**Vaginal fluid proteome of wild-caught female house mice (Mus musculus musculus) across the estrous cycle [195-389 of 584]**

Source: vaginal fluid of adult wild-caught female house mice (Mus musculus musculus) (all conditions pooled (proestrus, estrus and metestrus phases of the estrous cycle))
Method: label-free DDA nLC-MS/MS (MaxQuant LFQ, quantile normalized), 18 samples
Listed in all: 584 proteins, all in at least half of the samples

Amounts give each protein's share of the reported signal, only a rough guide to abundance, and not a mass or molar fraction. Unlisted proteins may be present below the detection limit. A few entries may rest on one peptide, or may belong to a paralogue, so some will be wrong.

| gene | accession | name | amount (%) | detected in |
| --- | --- | --- | --- | --- |
| Actn1 | Q7TPR4 | Alpha-actinin-1 | 0.024 | 18/18 |
| Psma7 | Q9Z2U0 | Proteasome subunit alpha type-7 | 0.024 | 17/18 |
| Plat | P11214 | Tissue-type plasminogen activator | 0.024 | 17/18 |
| F11r | O88792 | Junctional adhesion molecule A | 0.023 | 17/18 |
| Ig21 | Ig21 |  | 0.023 | 17/18 |
| Ywhaq | P68254 | 14-3-3 protein theta | 0.023 | 15/18 |
| Gpi | P06745 | Glucose-6-phosphate isomerase | 0.023 | 18/18 |
| Psmb4 | P99026 | Proteasome subunit beta type-4 | 0.023 | 18/18 |
| Slc44a4 | Q91VA1 | Choline transporter-like protein 4 | 0.022 | 15/18 |
| S100a11 | P50543 | Protein S100-A11 | 0.022 | 18/18 |
| Muc4 | Q8JZM8 | Mucin-4 | 0.022 | 18/18 |
| Serpina1b | P22599 | Alpha-1-antitrypsin 1-2 | 0.022 | 12/18 |
| Sh3bgrl3 | Q91VW3 | SH3 domain-binding glutamic acid-rich-like protein 3 | 0.022 | 13/18 |
| Cxcl5 | P50228 | C-X-C motif chemokine 5 | 0.022 | 15/18 |
| Sptbn1 | Q62261 | Spectrin beta chain, non-erythrocytic 1 | 0.022 | 13/18 |
| Lamp1 | P11438 | Lysosome-associated membrane glycoprotein 1 | 0.022 | 16/18 |
| S100a8 | P27005 | Protein S100-A8 | 0.022 | 13/18 |
| Anxa8 | O35640 | Annexin A8 | 0.021 | 18/18 |
| Psma3 | O70435 | Proteasome subunit alpha type-3 | 0.021 | 18/18 |
| Tagln2 | Q9WVA4 | Transgelin-2 | 0.021 | 18/18 |
| Ambp | Q07456 | Protein AMBP | 0.021 | 12/18 |
| Ide | Q9JHR7 | Insulin-degrading enzyme | 0.021 | 18/18 |
| Thbs1 | P35441 | Thrombospondin-1 | 0.021 | 15/18 |
| Apoh | Q01339 | Beta-2-glycoprotein 1 | 0.021 | 16/18 |
| Crisp1 | Q03401 | Cysteine-rich secretory protein 1 | 0.021 | 15/18 |
| Actr3 | Q99JY9 | Actin-related protein 3 | 0.02 | 17/18 |
| Slc25a5 | P51881 | ADP/ATP translocase 2 | 0.02 | 18/18 |
| Arpc3 | Q9JM76 | Actin-related protein 2/3 complex subunit 3 | 0.02 | 17/18 |
| Ctbs | Q8R242 | Di-N-acetylchitobiase | 0.02 | 17/18 |
| Cpa4 | Q6P8K8 | Carboxypeptidase A4 | 0.02 | 17/18 |
| Idh1 | O88844 | Isocitrate dehydrogenase [NADP] cytoplasmic | 0.02 | 18/18 |
| Plbd1 | Q8VCI0 | Phospholipase B-like 1 | 0.02 | 18/18 |
| Rab6a | P35279 | Ras-related protein Rab-6A | 0.019 | 11/18 |
| Itgam | P05555 | Integrin alpha-M | 0.019 | 15/18 |
| Psma1 | Q9R1P4 | Proteasome subunit alpha type-1 | 0.019 | 17/18 |
| Tkt | P40142 | Transketolase | 0.019 | 17/18 |
| Rhoa | Q9QUI0 | Transforming protein RhoA | 0.019 | 18/18 |
| Anxa7 | Q07076 | Annexin A7 | 0.019 | 17/18 |
| Tmprss11d | Q8VHK8 | Transmembrane protease serine 11D | 0.019 | 14/18 |
| Ig26 | Ig26 |  | 0.019 | 9/18 |
| Psmb1 | O09061 | Proteasome subunit beta type-1 | 0.018 | 18/18 |
| Hnrnpc | Q9Z204 | Heterogeneous nuclear ribonucleoproteins C1/C2 | 0.018 | 18/18 |
| Pls3 | Q99K51 | Plastin-3 | 0.018 | 18/18 |
| Lgals7 | O54974 | Galectin-7 | 0.018 | 14/18 |
| Fam3c | Q91VU0 | Protein FAM3C | 0.018 | 17/18 |
| Vcp | Q01853 | Transitional endoplasmic reticulum ATPase | 0.018 | 18/18 |
| Tubb4b | P68372 | Tubulin beta-4B chain | 0.018 | 18/18 |
| Psma4 | Q9R1P0 | Proteasome subunit alpha type-4 | 0.018 | 18/18 |
| Efhd2 | Q9D8Y0 | EF-hand domain-containing protein D2 | 0.018 | 18/18 |
| Mdh2 | P08249 | Malate dehydrogenase, mitochondrial | 0.017 | 18/18 |
| Arpc1b | Q9WV32 | Actin-related protein 2/3 complex subunit 1B | 0.017 | 17/18 |
| Gprc5a | Q8BHL4 | Retinoic acid-induced protein 3 | 0.017 | 14/18 |
| Rab1A | Rab1A |  | 0.017 | 18/18 |
| Alcam | Q61490 | CD166 antigen | 0.017 | 18/18 |
| Ica | Ica |  | 0.017 | 16/18 |
| Ube2l3 | P68037 | Ubiquitin-conjugating enzyme E2 L3 | 0.017 | 15/18 |
| Rab5a | Q9CQD1 | Ras-related protein Rab-5A | 0.016 | 17/18 |
| Elane | Q3UP87 | Neutrophil elastase | 0.016 | 12/18 |
| Gstm1 | P10649 | Glutathione S-transferase Mu 1 | 0.016 | 17/18 |
| Gpx1 | P11352 | Glutathione peroxidase 1 | 0.016 | 16/18 |
| Selenbp1 | P17563 | Methanethiol oxidase | 0.016 | 18/18 |
| Ceacam1 | P31809 | Cell adhesion molecule CEACAM1 | 0.016 | 10/18 |
| Xdh | Q00519 | Xanthine dehydrogenase/oxidase | 0.016 | 17/18 |
| Obp1 | Obp1 |  | 0.016 | 12/18 |
| Ppib | P24369 | Peptidyl-prolyl cis-trans isomerase B | 0.016 | 16/18 |
| Cdc42 | P60766 | Cell division control protein 42 homolog | 0.016 | 13/18 |
| Serpinb5 | P70124 | Serpin B5 | 0.016 | 18/18 |
| Eef1g | Q9D8N0 | Elongation factor 1-gamma | 0.016 | 18/18 |
| H2afy | H2afy |  | 0.016 | 17/18 |
| Hexb | P20060 | Beta-hexosaminidase subunit beta | 0.016 | 18/18 |
| Cd9 | P40240 | CD9 antigen | 0.016 | 14/18 |
| Sub1 | P11031 | Activated RNA polymerase II transcriptional coactivator p15 | 0.016 | 11/18 |
| Mydgf | Q9CPT4 | Myeloid-derived growth factor | 0.016 | 16/18 |
| Ear3 | O35290 | Eosinophil cationic-type ribonuclease 3 | 0.015 | 14/18 |
| Gm10881 | Gm10881 |  | 0.015 | 12/18 |
| Gns | Q8BFR4 | N-acetylglucosamine-6-sulfatase | 0.015 | 18/18 |
| Ggct | Q9D7X8 | Gamma-glutamylcyclotransferase | 0.015 | 15/18 |
| Tmprss11a | Q3UQ41 | Transmembrane protease serine 11A | 0.015 | 17/18 |
| Lor | Lor |  | 0.015 | 10/18 |
| Flnb | Q80X90 | Filamin-B | 0.015 | 18/18 |
| Pof1b | Q8K4L4 | Protein POF1B | 0.015 | 17/18 |
| Psma2 | P49722 | Proteasome subunit alpha type-2 | 0.014 | 18/18 |
| Gnb2l1 | Gnb2l1 |  | 0.014 | 16/18 |
| Hspa1b | P17879 | Heat shock 70 kDa protein 1B | 0.014 | 17/18 |
| Hnrnpa3 | Q8BG05 | Heterogeneous nuclear ribonucleoprotein A3 | 0.014 | 15/18 |
| Atp5a1 | Atp5a1 |  | 0.014 | 18/18 |
| Hsp90aa1 | P07901 | Heat shock protein HSP 90-alpha | 0.014 | 18/18 |
| Hmgn2 | P09602 | Non-histone chromosomal protein HMG-17 | 0.014 | 12/18 |
| Akr1b1 | P45376 | Aldo-keto reductase family 1 member B1 | 0.014 | 18/18 |
| Serpinb8 | O08800 | Serpin B8 | 0.014 | 18/18 |
| Ptges3 | Q9R0Q7 | Prostaglandin E synthase 3 | 0.014 | 16/18 |
| Pip | P02816 | Prolactin-inducible protein homolog | 0.014 | 14/18 |
| Ndufb10 | Q9DCS9 | NADH dehydrogenase [ubiquinone] 1 beta subcomplex subunit 10 | 0.014 | 9/18 |
| Atp5b | Atp5b |  | 0.013 | 18/18 |
| Sdcbp | O08992 | Syntenin-1 | 0.013 | 17/18 |
| Spink5 | Spink5 |  | 0.013 | 10/18 |
| Rab7a | P51150 | Ras-related protein Rab-7a | 0.013 | 18/18 |
| Hmgb2 | P30681 | High mobility group protein B2 | 0.013 | 14/18 |
| Olfm4 | Q3UZZ4 | Olfactomedin-4 | 0.013 | 12/18 |
| Glo1 | Q9CPU0 | Lactoylglutathione lyase | 0.013 | 18/18 |
| G6pdx | Q00612 | Glucose-6-phosphate 1-dehydrogenase X | 0.013 | 17/18 |
| Impa1 | O55023 | Inositol monophosphatase 1 | 0.013 | 18/18 |
| Arpc2 | Q9CVB6 | Actin-related protein 2/3 complex subunit 2 | 0.013 | 17/18 |
| Ctsa | P16675 | Lysosomal protective protein | 0.013 | 17/18 |
| Coro1a | O89053 | Coronin-1A | 0.012 | 10/18 |
| Psmb5 | O55234 | Proteasome subunit beta type-5 | 0.012 | 18/18 |
| Cd44 | P15379 | CD44 antigen | 0.012 | 9/18 |
| Slc2a3 | P32037 | Solute carrier family 2, facilitated glucose transporter member 3 | 0.012 | 9/18 |
| Rab11b | P46638 | Ras-related protein Rab-11B | 0.012 | 16/18 |
| Acyp1 | P56376 | Acylphosphatase-1 | 0.012 | 14/18 |
| Fbln1 | Q08879 | Fibulin-1 | 0.012 | 15/18 |
| Ig24 | Ig24 |  | 0.011 | 15/18 |
| Fgg | Q8VCM7 | Fibrinogen gamma chain | 0.011 | 13/18 |
| Reg3g | O09049 | Regenerating islet-derived protein 3-gamma | 0.011 | 13/18 |
| Glul | P15105 | Glutamine synthetase | 0.011 | 16/18 |
| Kprp | B2RUR4 | Keratinocyte proline-rich protein | 0.011 | 11/18 |
| Mal2 | Q8BI08 | Protein MAL2 | 0.011 | 9/18 |
| Snrpd3 | P62320 | Small nuclear ribonucleoprotein Sm D3 | 0.011 | 13/18 |
| Pebp1 | P70296 | Phosphatidylethanolamine-binding protein 1 | 0.011 | 16/18 |
| Eif5a | P63242 | Eukaryotic translation initiation factor 5A-1 | 0.011 | 17/18 |
| Arpc4 | P59999 | Actin-related protein 2/3 complex subunit 4 | 0.011 | 14/18 |
| Iqgap1 | Q9JKF1 | Ras GTPase-activating-like protein IQGAP1 | 0.011 | 18/18 |
| Psmb3 | Q9R1P1 | Proteasome subunit beta type-3 | 0.011 | 16/18 |
| Clic1 | Q9Z1Q5 | Chloride intracellular channel protein 1 | 0.011 | 18/18 |
| Umod | Q91X17 | Uromodulin | 0.011 | 10/18 |
| Naca | Naca |  | 0.011 | 13/18 |
| Kng1 | O08677 | Kininogen-1 | 0.01 | 15/18 |
| Eif4a1 | P60843 | Eukaryotic initiation factor 4A-I | 0.01 | 16/18 |
| Psma5 | Q9Z2U1 | Proteasome subunit alpha type-5 | 0.01 | 16/18 |
| Calml3 | Q9D6P8 | Calmodulin-like protein 3 | 0.01 | 9/18 |
| Hal | P35492 | Histidine ammonia-lyase | 0.01 | 16/18 |
| Plp2 | Q9R1Q7 | Proteolipid protein 2 | 0.01 | 9/18 |
| Fam3d | P97805 | Protein FAM3D | 0.01 | 13/18 |
| Vdac2 | Q60930 | Non-selective voltage-gated ion channel VDAC2 | 0.01 | 18/18 |
| Npm1 | Q61937 | Nucleophosmin | 0.01 | 13/18 |
| Grb2 | Q60631 | Growth factor receptor-bound protein 2 | 0.01 | 15/18 |
| Cdh1 | P09803 | Cadherin-1 | 0.01 | 16/18 |
| Akr1a1 | Q9JII6 | Aldo-keto reductase family 1 member A1 | 0.01 | 12/18 |
| Rps18 | P62270 | Small ribosomal subunit protein uS13 | 0.01 | 9/18 |
| Asprv1 | Q09PK2 | Retroviral-like aspartic protease 1 | 0.0099 | 11/18 |
| Tmed10 | Q9D1D4 | Transmembrane emp24 domain-containing protein 10 | 0.0099 | 14/18 |
| Capn1 | O35350 | Calpain-1 catalytic subunit | 0.0099 | 18/18 |
| Egf | P01132 | Pro-epidermal growth factor | 0.0098 | 9/18 |
| Obp8 | Obp8 |  | 0.0098 | 9/18 |
| Cd47 | Q61735 | Leukocyte surface antigen CD47 | 0.0098 | 13/18 |
| Gm2a | Q60648 | Ganglioside GM2 activator | 0.0097 | 13/18 |
| Amy2 | Amy2 |  | 0.0097 | 12/18 |
| Hnrnpd | Q60668 | Heterogeneous nuclear ribonucleoprotein D0 | 0.0095 | 13/18 |
| Dpp3 | Q99KK7 | Dipeptidyl peptidase 3 | 0.0094 | 16/18 |
| Fn1 | P11276 | Fibronectin | 0.0094 | 13/18 |
| Manf | Q9CXI5 | Mesencephalic astrocyte-derived neurotrophic factor | 0.0094 | 13/18 |
| Psmb6 | Q60692 | Proteasome subunit beta type-6 | 0.0093 | 13/18 |
| Dnase2 | P56542 | Deoxyribonuclease-2-alpha | 0.0093 | 17/18 |
| Pgp | Q8CHP8 | Glycerol-3-phosphate phosphatase | 0.0092 | 13/18 |
| Cpne3 | Q8BT60 | Copine-3 | 0.009 | 17/18 |
| Tuba4a | P68368 | Tubulin alpha-4A chain | 0.0089 | 12/18 |
| Hrsp12 | Hrsp12 |  | 0.0089 | 14/18 |
| Ttr | P07309 | Transthyretin | 0.0089 | 9/18 |
| Kctd12 | Q6WVG3 | BTB/POZ domain-containing protein KCTD12 | 0.0089 | 10/18 |
| Npepps | Q11011 | Puromycin-sensitive aminopeptidase | 0.0089 | 15/18 |
| Plec | Q9QXS1 | Plectin | 0.0088 | 18/18 |
| Sprr3 | O09116 | Small proline-rich protein 3 | 0.0088 | 10/18 |
| Rpia | P47968 | Ribose-5-phosphate isomerase | 0.0087 | 17/18 |
| Apeh | Q8R146 | Acylamino-acid-releasing enzyme | 0.0087 | 17/18 |
| Pabpc1 | P29341 | Polyadenylate-binding protein 1 | 0.0086 | 16/18 |
| S100a14 | Q9D2Q8 | Protein S100-A14 | 0.0085 | 11/18 |
| Serpinc1 | P32261 | Antithrombin-III | 0.0085 | 12/18 |
| Ppl | Q9R269 | Periplakin | 0.0084 | 16/18 |
| Rps3a | P97351 | Small ribosomal subunit protein eS1 | 0.0083 | 14/18 |
| Prss8 | Q9ESD1 | Prostasin | 0.0081 | 15/18 |
| Ctsg | P28293 | Cathepsin G | 0.0081 | 11/18 |
| Prss22 | Q9ER10 | Brain-specific serine protease 4 | 0.008 | 14/18 |
| Ctss | O70370 | Cathepsin S | 0.008 | 17/18 |
| Arf3 | P61205 | ADP-ribosylation factor 3 | 0.008 | 17/18 |
| Ca2 | P00920 | Carbonic anhydrase 2 | 0.008 | 16/18 |
| Rps15a | P62245 | Small ribosomal subunit protein uS8 | 0.008 | 10/18 |
| Dpp4 | P28843 | Dipeptidyl peptidase 4 | 0.0079 | 14/18 |
| Hgfac | Q9R098 | Hepatocyte growth factor activator serine protease | 0.0079 | 14/18 |
| Gsr | P47791 | Glutathione reductase, mitochondrial | 0.0078 | 15/18 |
| Asah1 | Q9WV54 | Acid ceramidase | 0.0078 | 15/18 |
| Rplp2 | P99027 | Large ribosomal subunit protein P2 | 0.0078 | 9/18 |
| Pnp | P23492 | Purine nucleoside phosphorylase | 0.0077 | 15/18 |
| Cacybp | Q9CXW3 | Calcyclin-binding protein | 0.0077 | 15/18 |
| Timp2 | P25785 | Metalloproteinase inhibitor 2 | 0.0077 | 10/18 |
| Aco2 | Q99KI0 | Aconitate hydratase, mitochondrial | 0.0076 | 11/18 |
| Eml2 | Q7TNG5 | Echinoderm microtubule-associated protein-like 2 | 0.0076 | 13/18 |
| Hsp90b1 | P08113 | Endoplasmin | 0.0076 | 16/18 |
| Pla2g7 | Q60963 | Platelet-activating factor acetylhydrolase | 0.0076 | 10/18 |
| Rps3 | P62908 | Small ribosomal subunit protein uS3 | 0.0075 | 17/18 |
| Mfge8 | P21956 | Lactadherin | 0.0072 | 14/18 |
| Chit1 | Q9D7Q1 | Chitotriosidase-1 | 0.0072 | 9/18 |
| Sirpa | P97797 | Tyrosine-protein phosphatase non-receptor type substrate 1 | 0.0072 | 11/18 |
| Cmpk1 | Q9DBP5 | UMP-CMP kinase | 0.0072 | 14/18 |
| Ran | P62827 | GTP-binding nuclear protein Ran | 0.0072 | 13/18 |
| Smpdl3a | P70158 | Cyclic GMP-AMP phosphodiesterase SMPDL3A | 0.0071 | 12/18 |